## Acetyl-coenzyme A carboxylase carboxyl transferase subunit beta (accD), Pseudomonas aeruginosa

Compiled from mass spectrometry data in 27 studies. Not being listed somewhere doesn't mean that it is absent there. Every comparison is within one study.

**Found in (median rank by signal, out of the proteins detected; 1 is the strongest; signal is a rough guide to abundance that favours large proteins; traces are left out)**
cultured cells (Pseudomonas aeruginosa with Pseudomonas phage WCHPA-P1)	rank 190 of 3400 (1 study)
intracellular in epithelial cells (Pseudomonas aeruginosa with Homo sapiens)	rank 290 of 4200 (1 study)
cultured cells (Pseudomonas aeruginosa with Pseudomonas phage phiKZ)	rank 250 of 3000 (2 studies, 150 to 350)
cultured cells	rank 310 of 2600 (21 studies, middle half 220 to 390)

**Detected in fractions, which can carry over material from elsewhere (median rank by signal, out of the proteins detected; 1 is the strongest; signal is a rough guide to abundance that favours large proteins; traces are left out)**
cultured cells, soluble fraction	rank 190 of 2200 (1 study)
cultured cells, membranes	rank 490 of 3600 (1 study)
cultured cells, extracellular vesicles	rank 460 of 1800 (1 study)

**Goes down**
Pseudomonas aeruginosa PA14 liquid cultures; 6 h vs 1 h of growth: 1.6x (n=4)
Pseudomonas aeruginosa PA14 liquid cultures; 10 h vs 1 h of growth: 1.6x (n=4)